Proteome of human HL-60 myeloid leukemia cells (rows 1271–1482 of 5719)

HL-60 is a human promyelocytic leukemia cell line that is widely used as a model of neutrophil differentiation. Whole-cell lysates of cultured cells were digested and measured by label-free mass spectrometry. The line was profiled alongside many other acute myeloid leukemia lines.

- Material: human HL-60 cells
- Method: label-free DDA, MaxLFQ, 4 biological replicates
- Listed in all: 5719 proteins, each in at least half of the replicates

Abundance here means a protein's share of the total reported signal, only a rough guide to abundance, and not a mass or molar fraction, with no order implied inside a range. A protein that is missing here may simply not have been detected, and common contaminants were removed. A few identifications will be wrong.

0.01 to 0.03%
gene,protein_id,protein_name
AAAS,Q9NRG9,Aladin
AARS2,Q5JTZ9,"Alanine--tRNA ligase, mitochondrial"
ABHD10,Q9NUJ1,"Palmitoyl-protein thioesterase ABHD10, mitochondrial"
ACSL3,O95573,Fatty acid CoA ligase Acsl3
ACSL4,O60488,Long-chain-fatty-acid--CoA ligase 4
ADNP,Q9H2P0,Activity-dependent neuroprotector homeobox protein
AHCTF1,Q8WYP5,Protein ELYS
AIP,O00170,AH receptor-interacting protein
ALG5,Q9Y673,Dolichyl-phosphate beta-glucosyltransferase
AP2A1,O95782,AP-2 complex subunit alpha-1
AQR,O60306,RNA helicase aquarius
ARHGAP15,Q53QZ3,Rho GTPase-activating protein 15
ASCC3,Q8N3C0,Activating signal cointegrator 1 complex subunit 3
ATP6V1B2,P21281,"V-type proton ATPase subunit B, brain isoform"
AUP1,Q9Y679,Lipid droplet-regulating VLDL assembly factor AUP1
BAG6,P46379,Large proline-rich protein BAG6
BDH1,Q02338,"D-beta-hydroxybutyrate dehydrogenase, mitochondrial"
BRI3BP,Q8WY22,BRI3-binding protein
CD81,P60033,CD81 antigen
CDK11B/CDK11A,P21127,Cyclin-dependent kinase 11B
CELF2,O95319,CUGBP Elav-like family member 2
CERS2,Q96G23,Ceramide synthase 2
CIAO1,O76071,Probable cytosolic iron-sulfur protein assembly protein CIAO1
CIAPIN1,Q6FI81,Anamorsin
CISD1,Q9NZ45,CDGSH iron-sulfur domain-containing protein 1
CLPP,Q16740,"ATP-dependent Clp protease proteolytic subunit, mitochondrial"
COPS4,Q9BT78,COP9 signalosome complex subunit 4
CORO1C,Q9ULV4,Coronin-1C
CPD,O75976,Carboxypeptidase D
CPSF1,Q10570,Cleavage and polyadenylation specificity factor subunit 1
CPT2,P23786,"Carnitine O-palmitoyltransferase 2, mitochondrial"
CSNK2B,P67870,Casein kinase II subunit beta
CUL1,Q13616,Cullin-1
DBI,P07108,Acyl-CoA-binding protein
DBNL,Q9UJU6,Drebrin-like protein
DCTN2,Q13561,Dynactin subunit 2
DDX23,Q9BUQ8,Probable ATP-dependent RNA helicase DDX23
DDX54,Q8TDD1,ATP-dependent RNA helicase DDX54
DECR1,Q16698,"2,4-dienoyl-CoA reductase [(3E)-enoyl-CoA-producing], mitochondrial"
DGLUCY,Q7Z3D6,"D-glutamate cyclase, mitochondrial"
DHX36,Q9H2U1,ATP-dependent DNA/RNA helicase DHX36
EFHD2,Q96C19,EF-hand domain-containing protein D2
EIF1,P41567,Eukaryotic translation initiation factor 1
EIF1AY,O14602,"Eukaryotic translation initiation factor 1A, Y-chromosomal"
ELANE,P08246,Neutrophil elastase
EPHX1,P07099,Epoxide hydrolase 1
FAF2,Q96CS3,FAS-associated factor 2
FKBP3,Q00688,Peptidyl-prolyl cis-trans isomerase FKBP3
FMNL1,O95466,Formin-like protein 1
FTSJ3,Q8IY81,pre-rRNA 2'-O-ribose RNA methyltransferase FTSJ3
GAPVD1,Q14C86,GTPase-activating protein and VPS9 domain-containing protein 1
GAR1,Q9NY12,H/ACA ribonucleoprotein complex subunit 1
GBF1,Q92538,Golgi-specific brefeldin A-resistance guanine nucleotide exchange factor 1
GCDH,Q92947,"Glutaryl-CoA dehydrogenase, mitochondrial"
GLOD4,Q9HC38,Glyoxalase domain-containing protein 4
GNAS,P63092,Guanine nucleotide-binding protein G(s) subunit alpha isoforms short
GOLIM4,O00461,Golgi integral membrane protein 4
GRHPR,Q9UBQ7,Glyoxylate reductase/hydroxypyruvate reductase
GRN,P28799,Progranulin
GTF2F2,P13984,General transcription factor IIF subunit 2
GTF3C5,Q9Y5Q8,General transcription factor 3C polypeptide 5
GYS1,P13807,"Glycogen [starch] synthase, muscle"
HAT1,O14929,Histone acetyltransferase type B catalytic subunit
HCCS,P53701,Holocytochrome c-type synthase
HCLS1,P14317,Hematopoietic lineage cell-specific protein
HIBCH,Q6NVY1,"3-hydroxyisobutyryl-CoA hydrolase, mitochondrial"
IDE,P14735,Insulin-degrading enzyme
IGF2BP3,O00425,Insulin-like growth factor 2 mRNA-binding protein 3
ILK,Q13418,Scaffold protein ILK
ITGA4,P13612,Integrin alpha-4
ITGA5,P08648,Integrin alpha-5
ITGAL,P20701,Integrin alpha-L
ITPA,Q9BY32,Inosine triphosphate pyrophosphatase
ITPR1,Q14643,"Inositol 1,4,5-trisphosphate-gated calcium channel ITPR1"
KDSR,Q06136,3-ketodihydrosphingosine reductase
KLC1,Q07866,Kinesin light chain 1
LIG3,P49916,DNA ligase 3
LSS,P48449,Lanosterol synthase
MAD2L1,Q13257,Mitotic spindle assembly checkpoint protein MAD2A
MADD,Q8WXG6,MAP kinase-activating death domain protein
MAGOHB/MAGOH,Q96A72,Protein mago nashi homolog 2
MBOAT7,Q96N66,Membrane-bound acylglycerophosphatidylinositol O-acyltransferase MBOAT7
MCCC1,Q96RQ3,"Methylcrotonoyl-CoA carboxylase subunit alpha, mitochondrial"
MCCC2,Q9HCC0,"Methylcrotonoyl-CoA carboxylase beta chain, mitochondrial"
MESD,Q14696,LRP chaperone MESD
METAP2,P50579,Methionine aminopeptidase 2
MGST3,O14880,"Glutathione S-transferase 3, mitochondrial"
MPST,P25325,3-mercaptopyruvate sulfurtransferase
MRI1,Q9BV20,Methylthioribose-1-phosphate isomerase
MRPL15,Q9P015,Large ribosomal subunit protein uL15m
MRPL19,P49406,Large ribosomal subunit protein bL19m
MRPL43,Q8N983,Large ribosomal subunit protein mL43
MRPL44,Q9H9J2,Large ribosomal subunit protein mL44
MRPS23,Q9Y3D9,Small ribosomal subunit protein mS23
MRPS30,Q9NP92,Large ribosomal subunit protein mL65
MRPS31,Q92665,Small ribosomal subunit protein mS31
MRPS7,Q9Y2R9,Small ribosomal subunit protein uS7m
NADK2,Q4G0N4,"NAD kinase 2, mitochondrial"
NARS2,Q96I59,Asparaginyl-tRNA synthetase
NDUFA13,Q9P0J0,NADH dehydrogenase [ubiquinone] 1 alpha subcomplex subunit 13
NDUFS6,O75380,"NADH dehydrogenase [ubiquinone] iron-sulfur protein 6, mitochondrial"
NDUFV2,P19404,"NADH dehydrogenase [ubiquinone] flavoprotein 2, mitochondrial"
NKRF,O15226,NF-kappa-B-repressing factor
NMT1,P30419,Glycylpeptide N-tetradecanoyltransferase 1
NOB1,Q9ULX3,RNA-binding protein NOB1
NOC4L,Q9BVI4,Nucleolar complex protein 4 homolog
NSDHL,Q15738,"Sterol-4-alpha-carboxylate 3-dehydrogenase, decarboxylating"
NUDCD1,Q96RS6,NudC domain-containing protein 1
NUP214,P35658,Nuclear pore complex protein Nup214
OS9,Q13438,Protein OS-9
OXA1L,Q15070,Mitochondrial inner membrane protein OXA1L
OXSR1,O95747,Serine/threonine-protein kinase OSR1
PABPC4,Q13310,Polyadenylate-binding protein 4
PACSIN2,Q9UNF0,Protein kinase C and casein kinase substrate in neurons protein 2
PARN,O95453,Poly(A)-specific ribonuclease PARN
PCM1,Q15154,Pericentriolar material 1 protein
PDE12,Q6L8Q7,"2',5'-phosphodiesterase 12"
PFDN2,Q9UHV9,Prefoldin subunit 2
PGM1,P36871,Phosphoglucomutase-1
PIGS,Q96S52,GPI-anchor transamidase component PIGS
PIGT,Q969N2,GPI-anchor transamidase component PIGT
POLR1B,Q9H9Y6,DNA-directed RNA polymerase I subunit RPA2
POLR1C,O15160,DNA-directed RNA polymerases I and III subunit RPAC1
POMP,Q9Y244,Proteasome maturation protein
POR,P16435,NADPH--cytochrome P450 reductase
PPIF,P30405,"Peptidyl-prolyl cis-trans isomerase F, mitochondrial"
PPP6R3,Q5H9R7,Serine/threonine-protein phosphatase 6 regulatory subunit 3
PPT1,P50897,Palmitoyl-protein thioesterase 1
PRPF31,Q8WWY3,U4/U6 small nuclear ribonucleoprotein Prp31
PSMB8,P28062,Proteasome subunit beta type-8
PSMD14,O00487,26S proteasome non-ATPase regulatory subunit 14
RAB35,Q15286,Ras-related protein Rab-35
RAB3GAP1,Q15042,Rab3 GTPase-activating protein catalytic subunit
RAP1GDS1,P52306,Rap1 GTPase-GDP dissociation stimulator 1
RASGRP2,Q7LDG7,RAS guanyl-releasing protein 2
RAVER1,Q8IY67,Ribonucleoprotein PTB-binding 1
RBM12,Q9NTZ6,RNA-binding protein 12
RBM25,P49756,RNA-binding protein 25
RCN2,Q14257,Reticulocalbin-2
RHOT2,Q8IXI1,Mitochondrial Rho GTPase 2
RNASEH2A,O75792,Ribonuclease H2 subunit A
RPA2,P15927,Replication protein A 32 kDa subunit
RPA3,P35244,Replication protein A 14 kDa subunit
RPF2,Q9H7B2,Ribosome production factor 2 homolog
RPL36,Q9Y3U8,Large ribosomal subunit protein eL36
RPS29,P62273,Small ribosomal subunit protein uS14
RTTN,Q86VV8,Rotatin
SAFB,Q15424,Scaffold attachment factor B1
SART1,O43290,U4/U6.U5 tri-snRNP-associated protein 1
SCRIB,Q14160,Protein scribble homolog
SEC61B,P60468,Protein transport protein Sec61 subunit beta
SERPINB1,P30740,Leukocyte elastase inhibitor
SERPINB10,P48595,Serpin B10
SETX,Q7Z333,Probable helicase senataxin
SFXN3,Q9BWM7,Sideroflexin-3
SH3BGRL,O75368,Adapter SH3BGRL
SKIC8,Q9GZS3,Superkiller complex protein 8
SLK,Q9H2G2,STE20-like serine/threonine-protein kinase
SMPD4,Q9NXE4,Sphingomyelin phosphodiesterase 4
SNRPE,P62304,Small nuclear ribonucleoprotein E
SNX1,Q13596,Sorting nexin-1
SNX3,O60493,Sorting nexin-3
SORD,Q00796,Sorbitol dehydrogenase
SPART,Q8N0X7,Spartin
SQOR,Q9Y6N5,"Sulfide:quinone oxidoreductase, mitochondrial"
SRCAP,Q6ZRS2,Helicase SRCAP
SRP54,P61011,Signal recognition particle subunit SRP54
STAM,Q92783,Signal transducing adapter molecule 1
STXBP2,Q15833,Syntaxin-binding protein 2
SUPT6H,Q7KZ85,Transcription elongation factor SPT6
SWAP70,Q9UH65,Switch-associated protein 70
TBXAS1,P24557,Thromboxane-A synthase
THOC5,Q13769,THO complex subunit 5
THUMPD1,Q9NXG2,THUMP domain-containing protein 1
TIAL1,Q01085,Nucleolysin TIAR
TIMM13,Q9Y5L4,Mitochondrial import inner membrane translocase subunit Tim13
TIPRL,O75663,TIP41-like protein
TLN2,Q9Y4G6,Talin-2
TMCO1,Q9UM00,Calcium load-activated calcium channel
TMEM97,Q5BJF2,Sigma intracellular receptor 2
TPP1,O14773,Tripeptidyl-peptidase 1
TRIM4,Q9C037,E3 ubiquitin-protein ligase TRIM4
TRRAP,Q9Y4A5,Transformation/transcription domain-associated protein
TSNAX,Q99598,Translin-associated protein X
TUBG1/TUBG2,P23258,Tubulin gamma-1 chain
TXNRD1,Q16881,"Thioredoxin reductase 1, cytoplasmic"
UBAP2L,Q14157,Ubiquitin-associated protein 2-like
UBE2K,P61086,Ubiquitin-conjugating enzyme E2 K
UBE2V1,Q13404,Ubiquitin-conjugating enzyme E2 variant 1
UBXN1,Q04323,UBX domain-containing protein 1
UBXN7,O94888,UBX domain-containing protein 7
UCHL3,P15374,Ubiquitin carboxyl-terminal hydrolase isozyme L3
UFL1,O94874,E3 UFM1-protein ligase 1
UGP2,Q16851,UTP--glucose-1-phosphate uridylyltransferase
UMPS,P11172,Uridine 5'-monophosphate synthase
USP10,Q14694,Ubiquitin carboxyl-terminal hydrolase 10
USP24,Q9UPU5,Ubiquitin carboxyl-terminal hydrolase 24
USP9X,Q93008,Ubiquitin carboxyl-terminal hydrolase 9X
VASP,P50552,Vasodilator-stimulated phosphoprotein
VAV1,P15498,Proto-oncogene vav
VBP1,P61758,Prefoldin subunit 3
WDHD1,O75717,WD repeat and HMG-box DNA-binding protein 1
WDR18,Q9BV38,WD repeat-containing protein 18
WDR36,Q8NI36,WD repeat-containing protein 36
WDR77,Q9BQA1,Methylosome protein WDR77
XPNPEP1,Q9NQW7,Xaa-Pro aminopeptidase 1
XPO7,Q9UIA9,Exportin-7
YY1,P25490,Transcriptional repressor protein YY1
ZC3H15,Q8WU90,Zinc finger CCCH domain-containing protein 15
ZNF207,O43670,BUB3-interacting and GLEBS motif-containing protein ZNF207
ZW10,O43264,Centromere/kinetochore protein zw10 homolog
ZYX,Q15942,Zyxin